**CHLRE_09g393900v5 GTP cyclohydrolase II, Chlamydomonas reinhardtii**

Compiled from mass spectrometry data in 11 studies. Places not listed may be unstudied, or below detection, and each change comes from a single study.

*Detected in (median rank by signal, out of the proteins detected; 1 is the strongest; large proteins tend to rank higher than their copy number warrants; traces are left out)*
- cultured cells	no. 1400 of 2700 (10 studies, middle half 1000 to 1900)

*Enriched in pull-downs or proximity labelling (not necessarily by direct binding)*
- uL5c-HA pull-down vs untagged control, both at 25 °C, in anti-HA pull-downs of plastid ribosomes (uL5c-HA) from Chlamydomonas reinhardtii CC-1690 cells vs anti-HA pull-downs from Chlamydomonas reinhardtii CC-1690 cells without HA-tagged protein: quantified only in L5-HA 25C (n=3)
- uL5c-HA pull-down vs untagged control, both after 180 min at 40 °C, in anti-HA pull-downs of plastid ribosomes (uL5c-HA) from Chlamydomonas reinhardtii CC-1690 cells vs anti-HA pull-downs from Chlamydomonas reinhardtii CC-1690 cells without HA-tagged protein: quantified only in L5-HA 180 min heat (n=3)